**Rftn1 (Raftlin lipid raft linker 1) in Rattus norvegicus**

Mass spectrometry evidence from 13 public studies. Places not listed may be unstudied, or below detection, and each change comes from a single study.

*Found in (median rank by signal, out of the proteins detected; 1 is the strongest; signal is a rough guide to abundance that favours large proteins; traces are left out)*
- bone marrow mesenchymal stromal cells  rank 640 of 7300 (1 study)
- thymus  rank 1400 of 3800 (1 study)
- biotube graft  rank 940 of 1600 (1 study)
- heart left ventricle  rank 2100 of 3300 (1 study)
- heart  rank 3100 of 6500 (2 studies, 2300 to 3900)
- glomerulus  rank 3000 of 6200 (1 study)
- submandibular gland  rank 2900 of 4700 (1 study)
- trigeminal ganglion  rank 3200 of 4800 (1 study)
- left ventricle  rank 3500 of 5400 (1 study)
- kidney  rank 4300 of 7600 (2 studies, 4200 to 4400)
- right ventricle  rank 3700 of 5300 (1 study)

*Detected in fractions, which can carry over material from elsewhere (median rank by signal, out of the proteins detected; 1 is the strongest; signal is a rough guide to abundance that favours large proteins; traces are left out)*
- L6 myoblasts, membranes  rank 900 of 6200 (1 study)

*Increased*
- Tbx18 transduction vs GFP transduction [neonatal rat ventricular myocytes in culture]: 2-fold (n=5)

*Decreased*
- 1 day of differentiation vs undifferentiated myoblasts [membrane-enriched fraction of rat L6 myoblast cell line differentiated into myotubes]: 1.7-fold (n=3)
- 3 days of differentiation vs undifferentiated myoblasts [membrane-enriched fraction of rat L6 myoblast cell line differentiated into myotubes]: 2.3-fold (n=3)
- 7-day myotubes vs undifferentiated myoblasts [membrane-enriched fraction of rat L6 myoblast cell line differentiated into myotubes]: 3.5-fold (n=3)

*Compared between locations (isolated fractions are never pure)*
- tubules vs glomeruli, after ex vivo perifusion [Rattus norvegicus]: 9.1-fold lower (n=3)